Homo sapiens Golgin subfamily B member 1 (GOLGB1) [Q14789] (entries 1 to 286 of 860)

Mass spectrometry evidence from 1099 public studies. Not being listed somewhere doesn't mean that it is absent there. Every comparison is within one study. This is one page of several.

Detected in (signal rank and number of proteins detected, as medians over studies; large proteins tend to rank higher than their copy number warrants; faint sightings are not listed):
- RC-K8 cells; no. 37 of 7800 (1 study)
- fibroblasts (Homo sapiens with Human betaherpesvirus 5); no. 39 of 6900 (1 study)
- MCF7 and T47D cells; no. 46 of 7400 (1 study)
- mammary xenograft tumor (Homo sapiens with Mus musculus); no. 49 of 8100 (1 study)
- BT-20 cells; no. 49 of 8100 (1 study)
- NCI-H929 cells; no. 55 of 8500 (1 study)
- pleura; no. 59 of 5500 (1 study)
- LM2 cells; no. 77 of 7400 (1 study)
- proximal tubular epithelial cells; no. 74 of 6400 (1 study)
- fibroblasts (Homo sapiens with Murine respirovirus); no. 81 of 7300 (1 study)
- A549-hACE2 cells; no. 85 of 6700 (1 study)
- 1BR3-hTERT cells; no. 90 of 7400 (1 study)
- N/TERT-1 keratinocytes; no. 89 of 6900 (1 study)
- HFFF-TERT fibroblasts (Homo sapiens with Human betaherpesvirus 5); no. 90 of 7000 (2 studies, 75 to 100)
- A549-hACE2 cells (Homo sapiens with Severe acute respiratory syndrome coronavirus 2); no. 91 of 6700 (1 study)
- JJN-3 cells; no. 100 of 8400 (1 study)
- iPSC-derived neural cells; no. 100 of 8300 (1 study)
- osteoblasts; no. 97 of 7100 (1 study)
- urothelial cells (Homo sapiens with BK polyomavirus); no. 110 of 7500 (1 study)
- cervical squamous cell carcinoma cells; no. 100 of 6300 (1 study)
- urothelial cells; no. 120 of 7500 (1 study)
- embryoid bodies; no. 120 of 7200 (1 study)
- OCI-Ly1 cells; no. 120 of 7900 (1 study)
- thyroid; no. 60 of 1900 (1 study)
- HFFF2 cells; no. 110 of 6700 (1 study)
- ovarian clear cell carcinoma cells; no. 110 of 6100 (1 study)
- K029A cells; no. 120 of 6600 (1 study)
- NCI-H1568 cells; no. 120 of 7200 (1 study)
- RERF-LC-KJ cells; no. 85 of 3300 (1 study)
- THP-1 macrophages (Homo sapiens with Vaccinia virus); no. 130 of 7200 (1 study)
- MRC-5 cells (Homo sapiens with Simian adenovirus Y25 with Severe acute respiratory syndrome coronavirus 2); no. 120 of 5900 (1 study)
- HCCLM3 cells; no. 120 of 5800 (1 study)
- D283 Med cells; no. 160 of 9600 (1 study)
- SU.86.86 cells; no. 150 of 7900 (1 study)
- HFFF2 cells (Homo sapiens with Human betaherpesvirus 5); no. 140 of 6800 (1 study)
- A549 cells (Homo sapiens with Simian adenovirus Y25 with Severe acute respiratory syndrome coronavirus 2); no. 140 of 6400 (1 study)
- KBM-7 cells; no. 150 of 7500 (1 study)
- testis; no. 130 of 5700 (1 study)
- TT cells; no. 160 of 8100 (1 study)
- renal proximal tubular epithelial cells; no. 150 of 7500 (1 study)
- mesangial cells; no. 140 of 6800 (1 study)
- renal proximal tubular epithelial cells (Homo sapiens with BK polyomavirus); no. 150 of 7500 (1 study)
- KYSE-270 cells; no. 160 of 8300 (1 study)
- kidney tubular epithelial cells; no. 170 of 9200 (1 study)
- luminal progenitor cells; no. 150 of 5800 (1 study)
- MEL202 R625G-DEG cells; no. 180 of 7900 (1 study)
- TIG-3 cells; no. 170 of 6700 (1 study)
- HFFF-TERT fibroblasts (Homo sapiens with Vaccinia virus); no. 180 of 6900 (2 studies, 96 to 260)
- COR-L24 cells; no. 200 of 8500 (1 study)
- synovial membrane; no. 180 of 7000 (1 study)
- giant cell tumor of bone cells; no. 190 of 7000 (1 study)
- iPSC-derived neuronal cells; no. 190 of 7600 (1 study)
- pericytes (Homo sapiens with Severe acute respiratory syndrome coronavirus 2); no. 180 of 6500 (1 study)
- iPSC-derived retinal pigment epithelium; no. 200 of 7600 (1 study)
- lymph node; no. 110 of 2000 (1 study)
- valve interstitial cells; no. 210 of 7600 (1 study)
- ABC-1 cells; no. 140 of 3300 (1 study)
- Huh7 cells (Homo sapiens with SARS coronavirus); no. 200 of 6500 (1 study)
- Huh7 cells (Homo sapiens with MERS coronavirus); no. 210 of 6900 (1 study)
- iPSC-derived midbrain progenitor cells; no. 210 of 6700 (1 study)
- pericytes (Homo sapiens with Human immunodeficiency virus 1 with Severe acute respiratory syndrome coronavirus 2); no. 210 of 6500 (1 study)
- naive pluripotent stem cells; no. 170 of 4300 (1 study)
- SNU-C5 cells; no. 240 of 8000 (1 study)
- fibroblasts (Homo sapiens with human cytomegalovirus); no. 220 of 6600 (1 study)
- SNU-C5 cells (Homo sapiens with Escherichia coli); no. 260 of 9100 (1 study)
- SNU-423 cells; no. 220 of 6600 (1 study)
- HFFF-TERT fibroblasts (Homo sapiens with human cytomegalovirus); no. 210 of 5800 (1 study)
- GSC456 glioblastoma stem cells; no. 230 of 7000 (1 study)
- Hs 578T cells; no. 210 of 5600 (2 studies, 130 to 290)
- bladder cancer cell lines; no. 200 of 4900 (1 study)
- osteosarcoma cells; no. 240 of 7100 (1 study)
- TEX cells; no. 250 of 6800 (1 study)
- NALM-6 cells; no. 280 of 8100 (1 study)
- HFFF-TERT fibroblasts; no. 260 of 6900 (2 studies, 94 to 430)
- cancer cell lines; no. 300 of 6900 (2 studies, 220 to 370)
- LNCaP AI cells; no. 290 of 6700 (1 study)
- astrocytes (Homo sapiens with Human immunodeficiency virus 1 with Severe acute respiratory syndrome coronavirus 2); no. 280 of 5600 (1 study)
- Hep3B2.1-7 cells; no. 310 of 6600 (1 study)
- astrocytes (Homo sapiens with Severe acute respiratory syndrome coronavirus 2); no. 300 of 5600 (1 study)
- thoracic aorta; no. 330 of 6800 (1 study)
- pericytes; no. 330 of 6500 (1 study)
- RT-112 cells; no. 210 of 2600 (1 study)
- pancreatic islets; no. 290 of 4700 (3 studies, 280 to 2300)
- tumor; no. 330 of 6200 (1 study)
- skin-derived mast cells; no. 270 of 4100 (1 study)
- nasal mucosa; no. 270 of 4000 (1 study)
- HBLAK cells; no. 210 of 2400 (1 study)
- cultured breast cell line; no. 370 of 6900 (1 study)
- astrocytes; no. 340 of 5600 (1 study)
- retinal pigment epithelium; no. 390 of 7100 (1 study)
- prostate cancer organoids; no. 400 of 7100 (1 study)
- GP2d cells; no. 390 of 6200 (1 study)
- MDA-MB-231-LM2 cells; no. 370 of 5600 (1 study)
- pancreatic neuroendocrine neoplasm; no. 420 of 7000 (1 study)
- skeletal muscle myotubes; no. 300 of 3400 (2 studies, 180 to 420)
- kidney tubulointerstitium; no. 420 of 6800 (1 study)
- KMS-34 cells; no. 350 of 4700 (1 study)
- HEK293 Flp-In cells; no. 490 of 8400 (1 study)
- placenta barrier model; no. 450 of 7000 (1 study)
- 1321N1 cells; no. 560 of 11000 (1 study)
- A549 cells (Homo sapiens with Human adenovirus C serotype 5); no. 410 of 5600 (1 study)
- KM12L4a cells; no. 410 of 5600 (1 study)
- Panc 10.05 cells; no. 430 of 5500 (1 study)
- stem cell-derived islets; no. 400 of 4700 (1 study)
- BT-549 cells; no. 450 of 5900 (4 studies, 85 to 2000)
- MDA-MB-468 cells; no. 500 of 6700 (3 studies, 160 to 520)
- HPAC cells; no. 480 of 6100 (1 study)
- HLE-B3 cells; no. 420 of 4600 (1 study)
- honeycomb cyst airway; no. 380 of 3500 (1 study)
- pancreatic tumor epithelium; no. 360 of 3200 (1 study)
- NUGC-4 cells; no. 310 of 2300 (1 study)
- HCA2 fibroblasts; no. 290 of 2000 (1 study)
- midbrain organoids; no. 520 of 6300 (1 study)
- head and neck squamous cell carcinoma tumor; no. 640 of 9200 (1 study)
- 451Lu cells; no. 420 of 4000 (1 study)
- SW1990 cells; no. 570 of 7000 (1 study)
- Expi293F cells; no. 400 of 3400 (1 study)
- bone marrow mesenchymal stem cells; no. 520 of 5500 (2 studies, 120 to 900)
- LS180 cells; no. 740 of 11000 (1 study)
- GAMG cells; no. 600 of 7000 (2 studies, 540 to 670)
- prostate cancer cells; no. 610 of 7100 (3 studies, 320 to 2400)
- liver spheroids; no. 570 of 5900 (1 study)
- pancreatic tumor; no. 670 of 7600 (3 studies, 520 to 1500)
- 293T cells; no. 670 of 7600 (1 study)
- Calu-3 cells (Homo sapiens with Severe acute respiratory syndrome coronavirus 2); no. 670 of 7400 (3 studies, 170 to 2000)
- 293T cells (Homo sapiens with Severe acute respiratory syndrome coronavirus 2); no. 690 of 7600 (1 study)
- lentoid bodies; no. 760 of 8700 (1 study)
- foreskin fibroblasts; no. 570 of 4900 (2 studies, 77 to 1100)
- urothelial tumoroids; no. 500 of 3800 (1 study)
- LNCaP cells; no. 630 of 6000 (7 studies, 66 to 3600)
- mesenchymal stem cells; no. 650 of 6300 (3 studies, 49 to 990)
- SaOS-2 cells; no. 690 of 7000 (1 study)
- hepatic stellate cells; no. 660 of 6400 (1 study)
- enteroids; no. 670 of 6300 (1 study)
- gastric cancer cell lines; no. 750 of 7500 (1 study)
- HaCaT cells (Homo sapiens with Human alphaherpesvirus 1); no. 660 of 5800 (1 study)
- BeWo b30 cells; no. 560 of 4000 (1 study)
- Huh7 cells (Homo sapiens with Severe acute respiratory syndrome coronavirus 2); no. 680 of 5900 (2 studies, 440 to 920)
- Purkinje cells; no. 520 of 3400 (1 study)
- MD55A3 cells; no. 790 of 7700 (1 study)
- ERα-CALUX cells; no. 620 of 4700 (1 study)
- granulosa cells; no. 570 of 4000 (4 studies, 220 to 1100)
- esophageal epithelium; no. 460 of 2500 (1 study)
- meibomian gland carcinoma cells; no. 570 of 3800 (1 study)
- iPSC-derived cardioids; no. 630 of 4600 (1 study)
- low-grade serous ovarian cancer cells; no. 540 of 3400 (1 study)
- ARPE-19 cells; no. 760 of 6600 (2 studies, 67 to 1500)
- SUM159PT cells; no. 730 of 6000 (4 studies, 190 to 2400)
- tumor interstitial fluid; no. 450 of 2200 (1 study)
- HK-2 cells (Homo sapiens with Severe acute respiratory syndrome coronavirus 2); no. 620 of 4300 (1 study)
- prefrontal cortex; no. 890 of 8500 (1 study)
- cultured cancer cells; no. 890 of 8300 (1 study)
- Caco-2 cells (Homo sapiens with Severe acute respiratory syndrome coronavirus 2); no. 690 of 5100 (4 studies, 230 to 1600)
- LM3 cells; no. 710 of 5300 (1 study)
- hTERT RPE-1 cells; no. 830 of 7100 (3 studies, 75 to 1700)
- hepatic progenitor cells; no. 570 of 3400 (1 study)
- iPSC-derived astrocytes (Homo sapiens with JC polyomavirus); no. 860 of 7600 (1 study)
- LS1034 cells; no. 880 of 7900 (1 study)
- A549 cells (Homo sapiens with Influenza B virus); no. 730 of 5300 (1 study)
- craniopharyngioma; no. 610 of 3600 (1 study)
- bronchial epithelial cells (Homo sapiens with Severe acute respiratory syndrome coronavirus 2); no. 740 of 5400 (1 study)
- hepatocyte-like cells; no. 590 of 3300 (1 study)
- pancreatic stellate cells; no. 670 of 4200 (1 study)
- heart left ventricle; no. 770 of 5500 (3 studies, 320 to 2800)
- RMG-1 cells; no. 520 of 2500 (1 study)
- H4 cells; no. 750 of 5100 (1 study)
- bronchial epithelial cells (Homo sapiens with Severe acute respiratory syndrome-related coronavirus); no. 770 of 5400 (1 study)
- MCF7-TR cells; no. 380 of 1300 (1 study)
- U251 cells; no. 780 of 5400 (3 studies, 740 to 2700)
- Ewing sarcoma cells; no. 910 of 7300 (1 study)
- OVCAR-8 cells; no. 860 of 6300 (2 studies, 150 to 1600)
- KGN cells; no. 690 of 4100 (3 studies, 690 to 2600)
- MRC-5 cells; no. 750 of 4700 (2 studies, 120 to 1400)
- PNT1A cells; no. 800 of 5300 (1 study)
- AC16 cells (Homo sapiens with Severe acute respiratory syndrome coronavirus 2); no. 730 of 4400 (1 study)
- low-grade serous ovarian carcinoma cell lines; no. 830 of 5500 (1 study)
- tumor pericytes; no. 840 of 5600 (1 study)
- embryonic stem cells; no. 950 of 7100 (6 studies, 220 to 3900)
- Huh7 cells; no. 960 of 7200 (11 studies, middle half 490 to 2800)
- Tig120 fibroblasts; no. 670 of 3500 (1 study)
- induced hepatocytes; no. 870 of 5900 (1 study)
- HT-1080 cells; no. 900 of 6200 (4 studies, 280 to 1700)
- Flp-In 293 cells; no. 1000 of 7700 (1 study)
- bone marrow stromal stem cells; no. 700 of 3700 (1 study)
- CD34+ hematopoietic stem/progenitor cells; no. 960 of 7000 (1 study)
- DKFZ-BT66 cells; no. 880 of 5700 (1 study)
- OVCAR-3 cells; no. 1000 of 7300 (3 studies, 860 to 3000)
- SK-BR-3 cells; no. 870 of 5600 (3 studies, 280 to 2000)
- cardiac organoids; no. 830 of 5000 (2 studies, 130 to 1500)
- iPSC-derived myoblasts; no. 890 of 5700 (1 study)
- HFF-1 cells (Homo sapiens with Human betaherpesvirus 5); no. 840 of 5100 (1 study)
- liver sinusoidal endothelial cells; no. 980 of 6800 (1 study)
- cytotrophoblast progenitor cells; no. 650 of 2900 (1 study)
- SGBS preadipocytes; no. 620 of 2600 (1 study)
- SKOV3-IP1 cells; no. 960 of 6300 (1 study)
- MKN45 cells; no. 600 of 2400 (1 study)
- BJ fibroblasts; no. 610 of 2500 (1 study)
- NCM460 cells; no. 450 of 1300 (1 study)
- colon goblet cells; no. 1000 of 6800 (1 study)
- differentiated neural progenitor cells; no. 950 of 5900 (1 study)
- pancreatic cancer cell lines; no. 730 of 3500 (1 study)
- intestinal epithelial cell monolayers; no. 920 of 5500 (1 study)
- UPMM3 cells; no. 710 of 3200 (1 study)
- A549 cells (Homo sapiens with Influenza A virus); no. 1000 of 7100 (4 studies, 200 to 1200)
- U2OS cells; no. 920 of 5400 (17 studies, middle half 300 to 2000)
- IMR-32 cells; no. 700 of 3200 (1 study)
- stem cell-derived cerebral organoids; no. 940 of 5600 (1 study)
- transplanted colon organoids; no. 870 of 4700 (1 study)
- SW1710 cells; no. 640 of 2500 (1 study)
- BxPC-3 cells; no. 740 of 3400 (2 studies)
- SK-MEL-28 cells; no. 1100 of 7000 (2 studies, 340 to 1800)
- SCaBER cells; no. 950 of 5400 (1 study)
- urothelial tumor cells; no. 790 of 3700 (1 study)
- iPSC-derived astrocytes; no. 1100 of 6800 (4 studies, 460 to 3600)
- Ewing sarcoma xenograft tumors (Homo sapiens with Mus musculus); no. 980 of 5600 (1 study)
- A549 cells; no. 1000 of 6300 (28 studies, middle half 520 to 2100)
- coronary artery smooth muscle cells; no. 800 of 3600 (2 studies, 680 to 910)
- UPMM2 cells; no. 720 of 3000 (1 study)
- A-498 cells; no. 970 of 5300 (2 studies, 66 to 1900)
- U-87 MG cells; no. 960 of 5200 (4 studies, 620 to 2900)
- BT-474 cells; no. 1000 of 5800 (4 studies, 110 to 2900)
- esophagus; no. 910 of 4600 (4 studies, 460 to 2300)
- WM239A cells; no. 1200 of 7200 (1 study)
- synovial fibroblasts; no. 1100 of 6000 (1 study)
- SW480 and SW620 cells; no. 830 of 3700 (1 study)
- SK-N-SH cells (Homo sapiens with Severe acute respiratory syndrome coronavirus 2); no. 930 of 4600 (1 study)
- CHME3 cells; no. 850 of 3800 (1 study)
- Calu-3 cells; no. 1200 of 7400 (2 studies, 470 to 1900)
- dermal lymphatic endothelial cells; no. 960 of 4600 (1 study)
- HCT-15 cells; no. 1100 of 5900 (2 studies, 940 to 1200)
- RKO cells; no. 1100 of 5900 (7 studies, 81 to 1800)
- T-REx-293 cells; no. 1200 of 7100 (2 studies, 990 to 1400)
- HSMM-C3 cells; no. 920 of 4100 (1 study)
- colon; no. 960 of 4400 (5 studies, 510 to 1700)
- RH36 cells; no. 960 of 4300 (1 study)
- A1847 cells; no. 970 of 4400 (1 study)
- bronchial epithelial cells; no. 1000 of 4600 (2 studies, 740 to 1300)
- endothelial cells; no. 780 of 2700 (2 studies, 400 to 1100)
- induced pluripotent stem cells; no. 1300 of 7500 (16 studies, middle half 1100 to 3300)
- MOLT-4 cells; no. 1100 of 5600 (2 studies, 1000 to 1200)
- PL-21 cells; no. 1200 of 5700 (1 study)
- peripheral blood mononuclear cells; no. 1200 of 6100 (4 studies, 400 to 3400)
- metastatic pancreatic ductal adenocarcinoma tumor; no. 1300 of 7000 (1 study)
- HL-60 cells; no. 1200 of 5700 (3 studies, 1100 to 2000)
- type 2 skeletal muscle fibers; no. 670 of 1900 (1 study)
- A549 cells (Homo sapiens with Severe acute respiratory syndrome coronavirus 2); no. 980 of 4100 (4 studies, 250 to 2200)
- T24 cells; no. 1200 of 5700 (3 studies, 110 to 3300)
- blood platelets; no. 940 of 3700 (2 studies, 320 to 1600)
- T-ALL cells; no. 1100 of 4800 (2 studies, 860 to 1300)
- DKFZ-BT40 cells; no. 1200 of 5600 (1 study)
- A549-ACE2 cells (Homo sapiens with Severe acute respiratory syndrome coronavirus 2); no. 1200 of 5700 (3 studies, 81 to 2400)
- A375 cells; no. 1200 of 6000 (13 studies, middle half 970 to 2700)
- iPSC-derived microglia; no. 1300 of 6500 (3 studies, 410 to 4100)
- patient-derived tumoroids; no. 1300 of 6600 (1 study)
- Huh7 xenograft tumor (Homo sapiens with Mus musculus); no. 1100 of 4400 (1 study)
- Flp-In T-REx 293 cells; no. 1500 of 8300 (1 study)
- ML-2 cells; no. 1200 of 5800 (1 study)
- skeletal muscle fibers; no. 870 of 2800 (2 studies, 690 to 1000)
- PEO1 cells; no. 1300 of 6300 (1 study)
- colon mucosa; no. 1000 of 3700 (4 studies, 640 to 1400)
- SKM-1 cells; no. 1300 of 6000 (1 study)
- induced neurons; no. 1500 of 7600 (3 studies, 1000 to 3800)
- myoblasts (Homo sapiens with Zika virus); no. 960 of 3300 (1 study)
- cortical organoids; no. 1200 of 4900 (3 studies, 730 to 1600)
- SeAx cells; no. 990 of 3500 (1 study)
- EOL-1 cells; no. 1300 of 5900 (1 study)
- iPSC-derived cardiac cells; no. 1400 of 6800 (1 study)
- A673 cells; no. 1300 of 5900 (2 studies)
- UM-UC-3 cells; no. 1100 of 4100 (2 studies, 930 to 1300)
- C-28/I2 cells; no. 1100 of 3800 (1 study)
- aortic endothelial cells; no. 1300 of 6100 (2 studies, 980 to 1700)
- VM-Cub-1 cells; no. 840 of 2400 (1 study)
- Mono-Mac-6 cells; no. 1300 of 6000 (1 study)
- UPMD2 cells; no. 970 of 3200 (1 study)
- 143B cells; no. 1200 of 4500 (1 study)
- myoblasts; no. 1000 of 3400 (1 study)
- ovarian carcinoma; no. 1200 of 4400 (1 study)
- cancer-associated fibroblasts; no. 1400 of 6700 (2 studies, 230 to 2600)
- PLB-985 cells; no. 1300 of 5900 (1 study)
- pancreatic duct-like organoids; no. 1200 of 5200 (2 studies, 740 to 1800)
- A549-ACE2 cells; no. 1300 of 5700 (3 studies, 68 to 2400)
- SK-OV-3 cells; no. 1200 of 4400 (4 studies, 830 to 1900)
- T2 cells; no. 1200 of 4700 (1 study)
- HaCaT cells; no. 1500 of 7100 (4 studies, 660 to 3800)
- lung; no. 1300 of 5300 (4 studies, 970 to 3400)
- ileum; no. 1100 of 3500 (1 study)